## Mus musculus Fcmr – Immunoglobulin mu Fc receptor

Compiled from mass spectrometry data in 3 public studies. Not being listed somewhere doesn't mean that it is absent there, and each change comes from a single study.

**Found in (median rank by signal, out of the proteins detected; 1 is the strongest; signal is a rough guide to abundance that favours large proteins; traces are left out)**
- B cells: #3500 of 6800 (2 studies, 2900 to 4000)
- spleen: #5800 of 8300 (1 study)

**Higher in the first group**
- primary B cells from mouse lymph nodes | MYCi361 vs untreated, both activated | 2.8× (n=3)

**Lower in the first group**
- primary B cells from mouse lymph nodes, activated in culture | LPS + IL-4 stimulation vs naive | 9.7× (n=3)
- primary B cells from mouse lymph nodes | activated vs naive | 5.7× (n=3)
- CD19+ B cells sorted from lymph nodes of adult C57BL/6 mice | LPS and IL-4 (24 h) vs naive | 4.3× (n=3)
- splenic CD23+ B cells from mice, purified and stimulated in vitro | TLR9 ligand added vs none, in wild-type B cells stimulated with anti-IgM and anti-CD40 | 5.2× (n=4)
- splenic CD23+ B cells from mice, purified and stimulated in vitro | TLR9 ligand added vs none, in Rock1 knockout B cells stimulated with anti-IgM and anti-CD40 | 3.9× (n=4)
- B cells purified from lymph nodes of adult C57BL/6 mice | anti-CD40 + IL-4 (40 h) vs naive | 5× (n=3)
- B cells purified from lymph nodes of adult C57BL/6 mice | anti-IgM + anti-CD40 (40 h) vs naive | 3.1× (n=3)
- B cells purified from lymph nodes of adult C57BL/6 mice | anti-IgM + anti-CD40 + IL-4 (40 h) vs naive | 13× (n=3)
- B cells purified from lymph nodes of adult C57BL/6 mice | anti-IgM + IL-4 (40 h) vs naive | 4.9× (n=3)